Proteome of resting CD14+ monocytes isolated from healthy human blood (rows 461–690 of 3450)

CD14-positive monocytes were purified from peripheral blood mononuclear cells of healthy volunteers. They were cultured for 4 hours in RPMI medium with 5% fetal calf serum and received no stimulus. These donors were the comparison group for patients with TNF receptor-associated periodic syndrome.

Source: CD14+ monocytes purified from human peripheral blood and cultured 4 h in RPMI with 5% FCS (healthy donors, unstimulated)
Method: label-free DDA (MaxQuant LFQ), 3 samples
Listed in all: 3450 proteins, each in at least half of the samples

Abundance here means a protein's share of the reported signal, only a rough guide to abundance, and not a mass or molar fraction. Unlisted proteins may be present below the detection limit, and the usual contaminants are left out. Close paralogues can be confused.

461. RPL7A  0.025%
462. FKBP5  0.025%
463. CAPN2  0.025%
464. CAPN1  0.025%
465. PSMA5  0.025%
466. COPA  0.025%
467. SEPTIN7  0.025%
468. FNBP1  0.025%
469. RUVBL1  0.024%
470. HNRNPUL1  0.024%
471. SRP14  0.024%
472. CLINT1  0.024%
473. PPP1R18  0.024%
474. SMC3  0.024%
475. RPS18  0.024%
476. NAPRT  0.024%
477. PSMA7  0.024%
478. GLRX  0.024%
479. ARPC2  0.024%
480. LAMTOR1  0.024%
481. DLST  0.024%
482. DDX5  0.024%
483. KHDRBS1  0.024%
484. H2BC14  0.024%
485. NANS  0.024%
486. AKAP13  0.024%
487. RPL10A  0.024%
488. LUC7L2/FMC1  0.024%
489. GLOD4  0.023%
490. CTSD  0.023%
491. PSMC3  0.023%
492. SNX5  0.023%
493. SQOR  0.023%
494. EIF3C/EIF3CL  0.023%
495. STXBP2  0.023%
496. PHGDH  0.023%
497. RPL17  0.023%
498. DECR1  0.023%
499. NARS1  0.023%
500. ARPC5  0.023%
501. RAB1A  0.023%
502. SEPTIN9  0.023%
503. HNRNPH3  0.023%
504. STING1  0.023%
505. PHB2  0.023%
506. PRDX3  0.022%
507. CPPED1  0.022%
508. CCT7  0.022%
509. SNX2  0.022%
510. RAB44  0.022%
511. SRSF10  0.022%
512. TYROBP  0.022%
513. SF3B1  0.022%
514. DDX46  0.022%
515. PCNP  0.022%
516. ARHGAP4  0.022%
517. RAD23B  0.022%
518. KCNAB2  0.022%
519. TES  0.022%
520. PA2G4  0.022%
521. PCK2  0.022%
522. TXNDC5  0.022%
523. PSMC5  0.022%
524. TF  0.022%
525. GNB2  0.022%
526. IQGAP2  0.022%
527. PSMA2  0.022%
528. BID  0.022%
529. HMGN1  0.022%
530. USP5  0.021%
531. SDHA  0.021%
532. FLII  0.021%
533. SUMO2  0.021%
534. WIPF1  0.021%
535. SYK  0.021%
536. AKR1A1  0.021%
537. DEK  0.021%
538. ANXA7  0.021%
539. ABI1  0.021%
540. NAP1L4  0.021%
541. TCP1  0.021%
542. FKBP3  0.021%
543. SRSF6  0.021%
544. RPS4X  0.021%
545. ESYT1  0.021%
546. ESD  0.021%
547. SHMT2  0.021%
548. DDX3X  0.021%
549. RPS12  0.021%
550. UBE2L3  0.02%
551. LMNA  0.02%
552. RPL14  0.02%
553. TOM1  0.02%
554. HLA-A  0.02%
555. SRSF9  0.02%
556. EIF3D  0.02%
557. STK4  0.02%
558. SASH3  0.02%
559. ATP5IF1  0.02%
560. RPL3  0.02%
561. TPM2  0.02%
562. NAPA  0.02%
563. HLA-DRB1  0.02%
564. LRPPRC  0.02%
565. WAS  0.02%
566. RANBP1  0.02%
567. PYGL  0.02%
568. VPS4A  0.019%
569. SCP2  0.019%
570. SRRM2  0.019%
571. B2M  0.019%
572. RCC2  0.019%
573. RPS3  0.019%
574. VAT1  0.019%
575. PCNA  0.019%
576. PSMC6  0.019%
577. SEPTIN2  0.019%
578. NAP1L1  0.019%
579. OTUB1  0.019%
580. SOD2  0.019%
581. ATP1A1  0.019%
582. CBR1  0.019%
583. GRK2  0.019%
584. VPS4B  0.019%
585. RBM14  0.019%
586. DCTN1  0.019%
587. ACAA1  0.019%
588. RBM3  0.019%
589. SF3A3  0.019%
590. PPM1G  0.018%
591. HLA-DRA  0.018%
592. TRA2B  0.018%
593. NCF4  0.018%
594. ERP44  0.018%
595. GATD3  0.018%
596. RPL11  0.018%
597. PLEKHO2  0.018%
598. RPS11  0.018%
599. RPL13A  0.018%
600. RB1CC1  0.018%, seen in 2 of 3
601. ROCK1  0.018%
602. FCN1  0.018%
603. COPG1  0.017%
604. PAICS  0.017%
605. OGDH  0.017%
606. RPS29  0.017%
607. QKI  0.017%
608. EIF2S1  0.017%
609. THEMIS2  0.017%
610. RPS23  0.017%
611. RUFY1  0.017%
612. PDAP1  0.017%
613. ARHGEF2  0.017%
614. CAPNS1  0.017%
615. SRP9  0.017%
616. DOCK2  0.017%
617. RBBP4  0.017%
618. APRT  0.017%
619. CACYBP  0.017%
620. RPL27A  0.017%
621. RPL15  0.017%
622. ANP32E  0.017%
623. IMPDH2  0.017%
624. VAPA  0.017%
625. EHD1  0.017%
626. CDC5L  0.017%
627. DLD  0.017%
628. Pcbp2  0.017%
629. XRN2  0.017%
630. RPS13  0.017%
631. CHCHD3  0.017%
632. RPL19  0.017%
633. FES  0.017%
634. PGM2  0.017%
635. PTK2B  0.016%
636. LAMTOR5  0.016%
637. PSMC4  0.016%
638. TBCB  0.016%
639. ST13/ST13P5  0.016%
640. HMOX1  0.016%
641. COLGALT1  0.016%
642. CORO1B  0.016%
643. ANP32B  0.016%
644. PRKCD  0.016%
645. KLRF1  0.016%
646. ME2  0.016%
647. CNPY3  0.016%
648. RALY  0.016%
649. LCP2  0.016%
650. BCLAF1  0.016%
651. DPYD  0.016%
652. FEN1  0.016%
653. THBS1  0.016%
654. PDCD4  0.016%
655. GAA  0.015%
656. ILF2  0.015%
657. MOB1A/MOB1B  0.015%
658. RPL26  0.015%
659. SUCLG2  0.015%
660. APBB1IP  0.015%
661. CCDC88B  0.015%
662. PPP1R12A  0.015%
663. HEXB  0.015%
664. RPL8  0.015%
665. RBM39  0.015%
666. CSK  0.015%
667. NAMPT  0.015%
668. CD14  0.015%
669. PXN  0.015%
670. HEBP2  0.015%
671. TMA7  0.015%
672. PSMD2  0.015%
673. PSMB10  0.015%
674. SDCBP  0.015%
675. RAB14  0.015%
676. PLBD1  0.015%
677. BANF1  0.015%
678. PDXK  0.015%
679. TUBA4A  0.015%
680. ATP5ME  0.015%
681. SERPINB10  0.015%
682. PHPT1  0.015%
683. FUS  0.015%
684. BTF3  0.015%
685. FLOT1  0.015%
686. ATP5PF  0.015%
687. DPP3  0.015%
688. PACSIN2  0.014%
689. ELAVL1  0.014%
690. CRKL  0.014%